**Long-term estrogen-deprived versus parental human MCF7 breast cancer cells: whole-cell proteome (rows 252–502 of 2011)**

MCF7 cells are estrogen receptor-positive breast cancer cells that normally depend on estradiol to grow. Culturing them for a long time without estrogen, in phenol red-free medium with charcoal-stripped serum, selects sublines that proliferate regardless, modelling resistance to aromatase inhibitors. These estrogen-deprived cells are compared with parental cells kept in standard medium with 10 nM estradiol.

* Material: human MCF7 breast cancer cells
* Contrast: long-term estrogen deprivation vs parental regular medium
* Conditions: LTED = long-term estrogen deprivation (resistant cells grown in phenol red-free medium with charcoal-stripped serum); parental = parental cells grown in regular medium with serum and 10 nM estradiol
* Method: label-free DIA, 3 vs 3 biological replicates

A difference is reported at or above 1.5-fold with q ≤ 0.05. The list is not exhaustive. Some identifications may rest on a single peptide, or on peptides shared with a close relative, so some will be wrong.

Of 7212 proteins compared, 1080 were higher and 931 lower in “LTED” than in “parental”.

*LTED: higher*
Symbol	Protein name	Fold	Replicates agreeing
VIL1	Villin-1	4.4-fold	3/3
MT1F	Metallothionein-1F	4.3-fold	3/3
ABCG1	ATP-binding cassette sub-family G member 1	4.3-fold	3/3
SORBS3	Vinexin	4.3-fold	3/3
DPYSL2	Dihydropyrimidinase-related protein 2	4.3-fold	3/3
HIPK1	Homeodomain-interacting protein kinase 1	4.3-fold	3/3
PDP1	[Pyruvate dehydrogenase [acetyl-transferring]]-phosphatase 1, mitochondrial	4.3-fold	3/3
TAGLN	Transgelin	4.2-fold	3/3
EML2	Echinoderm microtubule-associated protein-like 2	4.2-fold	3/3
ENPP1	Ectonucleotide pyrophosphatase/phosphodiesterase family member 1	4.1-fold	3/3
HMGB3	High mobility group protein B3	4.1-fold	3/3
IRAK1	Interleukin-1 receptor-associated kinase 1	4.1-fold	3/3
MOCOS	Molybdenum cofactor sulfurase	4.1-fold	3/3
RAPH1	Ras-associated and pleckstrin homology domains-containing protein 1	4.1-fold	3/3
PIGBOS1	Protein PIGBOS1	4.1-fold	3/3
FKBP10	Peptidyl-prolyl cis-trans isomerase FKBP10	4-fold	3/3
KCNAB2	Voltage-gated potassium channel subunit beta-2	4-fold	3/3
PDE8A	High affinity cAMP-specific and IBMX-insensitive 3',5'-cyclic phosphodiesterase 8A	4-fold	3/3
HACD1	Very-long-chain (3R)-3-hydroxyacyl-CoA dehydratase 1	4-fold	3/3
FAR1	Fatty acyl-CoA reductase 1	4-fold	3/3
SLC25A18	Mitochondrial glutamate carrier 2	3.9-fold	3/3
UGDH	UDP-glucose 6-dehydrogenase	3.9-fold	3/3
CENPV	Centromere protein V	3.9-fold	3/3
STC2	Stanniocalcin-2	3.9-fold	3/3
TNS3	Tensin-3	3.9-fold	3/3
PLXNA3	Plexin-A3	3.9-fold	3/3
ACSF2	Medium-chain acyl-CoA ligase ACSF2, mitochondrial	3.9-fold	3/3
JPH1	Junctophilin-1	3.9-fold	3/3
TMT1A	Thiol S-methyltransferase TMT1A	3.9-fold	3/3
ENO3	Beta-enolase	3.8-fold	3/3
RPS6KA5	Ribosomal protein S6 kinase alpha-5	3.8-fold	3/3
CBX6	Chromobox protein homolog 6	3.8-fold	3/3
MECP2	Methyl-CpG-binding protein 2	3.8-fold	3/3
HYI	Putative hydroxypyruvate isomerase	3.8-fold	3/3
SLC43A2	Large neutral amino acids transporter small subunit 4	3.8-fold	3/3
MBOAT2	Membrane-bound glycerophospholipid O-acyltransferase 2	3.7-fold	3/3
PCTP	Phosphatidylcholine transfer protein	3.7-fold	3/3
NPTXR	Neuronal pentraxin receptor	3.7-fold	3/3
ACKR3	Atypical chemokine receptor 3	3.7-fold	3/3
CA5B	Carbonic anhydrase 5B, mitochondrial	3.7-fold	3/3
GDI1	Rab GDP dissociation inhibitor alpha	3.7-fold	3/3
PPP1R35	Protein phosphatase 1 regulatory subunit 35	3.7-fold	3/3
UPK2	Uroplakin-2	3.7-fold	3/3
TAP2	Antigen peptide transporter 2	3.7-fold	3/3
TMC4	Transmembrane channel-like protein	3.7-fold	3/3
HEBP1	Heme-binding protein 1	3.6-fold	3/3
MARCKS	Myristoylated alanine-rich C-kinase substrate	3.6-fold	3/3
DOP1B	Protein DOP1B	3.6-fold	3/3
ACSS2	Acetyl-coenzyme A synthetase, cytoplasmic	3.6-fold	3/3
PXMP2	Peroxisomal membrane protein 2	3.6-fold	3/3
CYSRT1	Cysteine-rich tail protein 1	3.6-fold	3/3
HIBADH	3-hydroxyisobutyrate dehydrogenase, mitochondrial	3.6-fold	3/3
FBP2	Fructose-1,6-bisphosphatase isozyme 2	3.6-fold	3/3
FAM89A	Protein FAM89A	3.6-fold	3/3
PLEKHF2	Pleckstrin homology domain-containing family F member 2	3.6-fold	3/3
FAM107B	Protein FAM107B	3.6-fold	3/3
AGAP1	Arf-GAP with GTPase, ANK repeat and PH domain-containing protein 1	3.6-fold	3/3
LMBRD1	Lysosomal cobalamin transport escort protein LMBD1	3.5-fold	3/3
MTMR10	Myotubularin-related protein 10	3.5-fold	3/3
APOBEC3B	DNA dC->dU-editing enzyme APOBEC-3B	3.5-fold	3/3
NBEA	Neurobeachin	3.5-fold	3/3
ICA1	Islet cell autoantigen 1	3.5-fold	3/3
FAM241A	Uncharacterized protein FAM241A	3.5-fold	3/3
FBXW8	F-box/WD repeat-containing protein 8	3.4-fold	3/3
SNX14	Sorting nexin-14	3.4-fold	3/3
FAM50B	Protein FAM50B	3.4-fold	3/3
SPTSSB	Serine palmitoyltransferase small subunit B	3.4-fold	3/3
DHCR24	Delta(24)-sterol reductase	3.4-fold	3/3
PLGRKT	Plasminogen receptor (KT)	3.4-fold	3/3
PYGL	Glycogen phosphorylase, liver form	3.4-fold	3/3
CRYBG1	Beta/gamma crystallin domain-containing protein 1	3.4-fold	3/3
IGSF3	Immunoglobulin superfamily member 3	3.4-fold	3/3
MIOS	GATOR2 complex protein MIOS	3.4-fold	3/3
PLEKHA7	Pleckstrin homology domain-containing family A member 7	3.4-fold	3/3
LEO1	RNA polymerase-associated protein LEO1	3.3-fold	3/3
TPK1	Thiamine pyrophosphokinase 1	3.3-fold	3/3
ARSD	Arylsulfatase D	3.3-fold	3/3
BICDL2	BICD family-like cargo adapter 2	3.3-fold	3/3
TAX1BP1	Tax1-binding protein 1	3.3-fold	3/3
MID1IP1	Mid1-interacting protein 1	3.3-fold	3/3
ACACA	Acetyl-CoA carboxylase 1	3.3-fold	3/3
ASAP1	Arf-GAP with SH3 domain, ANK repeat and PH domain-containing protein 1	3.3-fold	3/3
AP1G2	AP-1 complex subunit gamma-like 2	3.3-fold	3/3
ICMT	Protein-S-isoprenylcysteine O-methyltransferase	3.3-fold	3/3
TMEM184C	Transmembrane protein 184C	3.2-fold	3/3
FUNDC2	FUN14 domain-containing protein 2	3.2-fold	3/3
LIMA1	LIM domain and actin-binding protein 1	3.2-fold	3/3
AP4S1	AP-4 complex subunit sigma-1	3.2-fold	3/3
DIP2C	Disco-interacting protein 2 homolog C	3.2-fold	3/3
UTRN	Utrophin	3.2-fold	3/3
ZNF740	Zinc finger protein 740	3.2-fold	3/3
OXCT1	Succinyl-CoA:3-ketoacid coenzyme A transferase 1, mitochondrial	3.2-fold	3/3
FAM50A	Protein FAM50A	3.2-fold	3/3
GCHFR	GTP cyclohydrolase 1 feedback regulatory protein	3.2-fold	3/3
FASN	Fatty acid synthase	3.1-fold	3/3
TMLHE	Trimethyllysine dioxygenase, mitochondrial	3.1-fold	3/3
DHRS1	Dehydrogenase/reductase SDR family member 1	3.1-fold	3/3
SIPA1L1	Signal-induced proliferation-associated 1-like protein 1	3.1-fold	3/3
MICA	MHC class I polypeptide-related sequence A	3.1-fold	3/3
NAXD	ATP-dependent (S)-NAD(P)H-hydrate dehydratase	3.1-fold	3/3
ENTPD5	Nucleoside diphosphate phosphatase ENTPD5	3.1-fold	3/3
ACYP1	Acylphosphatase-1	3.1-fold	3/3
JMJD7	Bifunctional peptidase and (3S)-lysyl hydroxylase JMJD7	3.1-fold	3/3
SRR	Serine racemase	3.1-fold	3/3
BCAP31	B-cell receptor-associated protein 31	3.1-fold	3/3
PALS2	Protein PALS2	3.1-fold	3/3
VAT1L	Synaptic vesicle membrane protein VAT-1 homolog-like	3.1-fold	3/3
RASEF	Ras and EF-hand domain-containing protein	3.1-fold	3/3
LSS	Lanosterol synthase	3.1-fold	3/3
ATN1	Atrophin-1	3.1-fold	3/3
FBP1	Fructose-1,6-bisphosphatase 1	3-fold	3/3
DIP2A	Disco-interacting protein 2 homolog A	3-fold	3/3
DCAKD	Dephospho-CoA kinase domain-containing protein	3-fold	3/3
GPRC5C	G-protein coupled receptor family C group 5 member C	3-fold	3/3
IDI1	Isopentenyl-diphosphate Delta-isomerase 1	3-fold	3/3
SLC9A1	Sodium/hydrogen exchanger 1	3-fold	3/3
ALDH6A1	Methylmalonate-semialdehyde/malonate-semialdehyde dehydrogenase [acylating], mitochondrial	3-fold	3/3
GALNT12	Polypeptide N-acetylgalactosaminyltransferase 12	3-fold	3/3
ENO2	Gamma-enolase	3-fold	3/3
IGFBP2	Insulin-like growth factor-binding protein 2	3-fold	3/3
PAFAH2	Platelet-activating factor acetylhydrolase 2, cytoplasmic	3-fold	3/3
GGT7	Glutathione hydrolase 7	3-fold	3/3
CYP2J2	Cytochrome P450 2J2	3-fold	3/3
CUL7	Cullin-7	3-fold	3/3
LAMB2	Laminin subunit beta-2	3-fold	3/3

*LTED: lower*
Gene	Name	Fold	Replicates agreeing
PPM1E	Protein phosphatase 1E	3.7-fold	3/3
MORC4	MORC family CW-type zinc finger protein 4	3.6-fold	3/3
COX7A2L	Cytochrome c oxidase subunit 7A2-like, mitochondrial	3.6-fold	3/3
ECI2	Enoyl-CoA delta isomerase 2	3.6-fold	3/3
KLC3	Kinesin light chain 3	3.6-fold	3/3
EIF2AK2	Interferon-induced, double-stranded RNA-activated protein kinase	3.6-fold	3/3
CORO1A	Coronin-1A	3.6-fold	3/3
UNC13D	Protein unc-13 homolog D	3.5-fold	3/3
PIEZO1	Piezo-type mechanosensitive ion channel component 1	3.5-fold	3/3
ARMCX2	Armadillo repeat-containing X-linked protein 2	3.5-fold	3/3
CTIF	CBP80/20-dependent translation initiation factor	3.5-fold	3/3
MRC2	C-type mannose receptor 2	3.5-fold	3/3
COA8	Cytochrome c oxidase assembly factor 8	3.5-fold	3/3
ABAT	4-aminobutyrate aminotransferase, mitochondrial	3.5-fold	3/3
STARD13	StAR-related lipid transfer protein 13	3.4-fold	3/3
RWDD4	RWD domain-containing protein 4	3.4-fold	3/3
UNC119	Protein unc-119 homolog A	3.4-fold	3/3
SCD5	Stearoyl-CoA desaturase 5	3.4-fold	3/3
FHL3	Four and a half LIM domains protein 3	3.4-fold	3/3
UXT	Protein UXT	3.4-fold	3/3
CTSB	Cathepsin B	3.3-fold	3/3
GOLM1	Golgi membrane protein 1	3.3-fold	3/3
ATP13A1	Endoplasmic reticulum transmembrane helix translocase	3.3-fold	3/3
ARMC6	Armadillo repeat-containing protein 6	3.2-fold	3/3
TFAP2C	Transcription factor AP-2 gamma	3.2-fold	3/3
GPX4	Phospholipid hydroperoxide glutathione peroxidase GPX4	3.2-fold	3/3
P4HA2	Prolyl 4-hydroxylase subunit alpha-2	3.2-fold	3/3
IFI30	Gamma-interferon-inducible lysosomal thiol reductase	3.2-fold	3/3
TPBG	Trophoblast glycoprotein	3.2-fold	3/3
S100A6	Protein S100-A6	3.2-fold	3/3
POM121	Nuclear envelope pore membrane protein POM 121	3.2-fold	3/3
C6orf132	Uncharacterized protein C6orf132	3.2-fold	3/3
SRC	Proto-oncogene tyrosine-protein kinase Src	3.2-fold	3/3
ANXA6	Annexin A6	3.2-fold	3/3
CHURC1	Protein Churchill	3.1-fold	3/3
NOS1AP	Carboxyl-terminal PDZ ligand of neuronal nitric oxide synthase protein	3.1-fold	3/3
TGOLN2	Trans-Golgi network integral membrane protein 2	3.1-fold	3/3
UFSP2	Ufm1-specific protease 2	3.1-fold	3/3
PSTPIP2	Proline-serine-threonine phosphatase-interacting protein 2	3.1-fold	3/3
IGSF8	Immunoglobulin superfamily member 8	3.1-fold	3/3
HPDL	4-hydroxyphenylpyruvate dioxygenase-like protein	3.1-fold	3/3
UTP20	Small subunit processome component 20 homolog	3.1-fold	3/3
SLC16A1	Monocarboxylate transporter 1	3.1-fold	3/3
CTSH	Pro-cathepsin H	3.1-fold	3/3
PGM5	Phosphoglucomutase-like protein 5	3.1-fold	3/3
TIGAR	Fructose-2,6-bisphosphatase TIGAR	3.1-fold	3/3
GMIP	GEM-interacting protein	3-fold	3/3
GEMIN5	Gem-associated protein 5	3-fold	3/3
STX8	Syntaxin-8	3-fold	3/3
RPS6KA3	Ribosomal protein S6 kinase alpha-3	3-fold	3/3
RRP15	RRP15-like protein	3-fold	3/3
NOLC1	Nucleolar and coiled-body phosphoprotein 1	2.9-fold	3/3
TEAD4	Transcriptional enhancer factor TEF-3	2.9-fold	3/3
MT1X	Metallothionein-1X	2.9-fold	3/3
SPTBN2	Spectrin beta chain, non-erythrocytic 2	2.9-fold	3/3
HYAL2	Hyaluronidase-2	2.9-fold	3/3
VASN	Vasorin	2.9-fold	3/3
NMI	N-myc-interactor	2.9-fold	3/3
TAPBP	Tapasin	2.9-fold	3/3
PSRC1	Proline/serine-rich coiled-coil protein 1	2.8-fold	3/3
CAPG	Macrophage-capping protein	2.8-fold	3/3
LAMB1	Laminin subunit beta-1	2.8-fold	3/3
CDKN2AIP	CDKN2A-interacting protein	2.8-fold	3/3
CASP8	Caspase-8	2.8-fold	3/3
ANKRD39	Ankyrin repeat domain-containing protein 39	2.8-fold	3/3
UBE2L6	Ubiquitin/ISG15-conjugating enzyme E2 L6	2.8-fold	3/3
CBFA2T3	Protein CBFA2T3	2.8-fold	3/3
GGH	Gamma-glutamyl hydrolase	2.8-fold	3/3
HLA-E	HLA class I histocompatibility antigen, alpha chain E	2.7-fold	3/3
NOP2	28S rRNA (cytosine(4447)-C(5))-methyltransferase	2.7-fold	3/3
N4BP3	NEDD4-binding protein 3	2.7-fold	3/3
RNASEH1	Ribonuclease H1	2.7-fold	3/3
TRIM21	E3 ubiquitin-protein ligase TRIM21	2.7-fold	3/3
SNX24	Sorting nexin-24	2.7-fold	3/3
WDR43	WD repeat-containing protein 43	2.7-fold	3/3
NOM1	Nucleolar MIF4G domain-containing protein 1	2.7-fold	3/3
NCOR2	Nuclear receptor corepressor 2	2.7-fold	3/3
NHERF1	Na(+)/H(+) exchange regulatory cofactor NHE-RF1	2.7-fold	3/3
TMA16	Translation machinery-associated protein 16	2.7-fold	3/3
CARNMT1	Carnosine N-methyltransferase	2.7-fold	3/3
IRX2	Iroquois-class homeodomain protein IRX-2	2.7-fold	3/3
ME2	NAD-dependent malic enzyme, mitochondrial	2.7-fold	3/3
ABLIM1	Actin-binding LIM protein 1	2.7-fold	3/3
ASRGL1	Isoaspartyl peptidase/L-asparaginase	2.6-fold	3/3
YBX3	Y-box-binding protein 3	2.6-fold	3/3
FABP5	Fatty acid-binding protein 5	2.6-fold	3/3
SPAG5	Sperm-associated antigen 5	2.6-fold	3/3
HEXB	Beta-hexosaminidase subunit beta	2.6-fold	3/3
CEP350	Centrosome-associated protein 350	2.6-fold	3/3
ASDURF	ASNSD1 upstream open reading frame protein	2.6-fold	3/3
TCIRG1	V-type proton ATPase 116 kDa subunit a 3	2.6-fold	3/3
SLC19A2	Thiamine transporter 1	2.6-fold	3/3
PRRC2B	Protein PRRC2B	2.6-fold	3/3
ZFAND5	AN1-type zinc finger protein 5	2.6-fold	3/3
ZNF330	Zinc finger protein 330	2.6-fold	3/3
ITGB1	Integrin beta-1	2.6-fold	3/3
URI1	Unconventional prefoldin RPB5 interactor 1	2.5-fold	3/3
OGDHL	2-oxoglutarate dehydrogenase-like, mitochondrial	2.5-fold	3/3
TNKS1BP1	182 kDa tankyrase-1-binding protein	2.5-fold	3/3
LONRF2	LON peptidase N-terminal domain and RING finger protein 2	2.5-fold	3/3
TDRD1	Tudor domain-containing protein 1	2.5-fold	3/3
RBBP8	DNA endonuclease RBBP8	2.5-fold	3/3
ANXA9	Annexin A9	2.5-fold	3/3
LTV1	Protein LTV1 homolog	2.5-fold	3/3
TTC38	Tetratricopeptide repeat protein 38	2.5-fold	3/3
MINK1	Misshapen-like kinase 1	2.5-fold	3/3
ATF7IP	Activating transcription factor 7-interacting protein 1	2.5-fold	3/3
CUX1	Homeobox protein cut-like	2.5-fold	3/3
ABHD11	sn-1-specific diacylglycerol lipase ABHD11	2.5-fold	3/3
MCRIP2	MAPK regulated corepressor interacting protein 2	2.5-fold	3/3
NDUFAF2	NADH dehydrogenase [ubiquinone] 1 alpha subcomplex assembly factor 2	2.5-fold	3/3
TAF13	Transcription initiation factor TFIID subunit 13	2.5-fold	2/2
TPD52L1	Tumor protein D53	2.5-fold	3/3
NOL11	Nucleolar protein 11	2.5-fold	3/3
SLC2A1	Solute carrier family 2, facilitated glucose transporter member 1	2.4-fold	3/3
TXNDC17	Thioredoxin domain-containing protein 17	2.4-fold	3/3
UTP25	U3 small nucleolar RNA-associated protein 25 homolog	2.4-fold	3/3
KNSTRN	Small kinetochore-associated protein	2.4-fold	3/3
MPDU1	Mannose-P-dolichol utilization defect 1 protein	2.4-fold	3/3
ING2	Inhibitor of growth protein 2	2.4-fold	3/3
GALT	Galactose-1-phosphate uridylyltransferase	2.4-fold	3/3
YARS2	Tyrosine--tRNA ligase, mitochondrial	2.4-fold	3/3
ZFC3H1	Zinc finger C3H1 domain-containing protein	2.4-fold	3/3
NIP7	60S ribosome subunit biogenesis protein NIP7 homolog	2.4-fold	3/3
NARF	Nuclear prelamin A recognition factor	2.4-fold	3/3
APOL2	Apolipoprotein L2	2.4-fold	3/3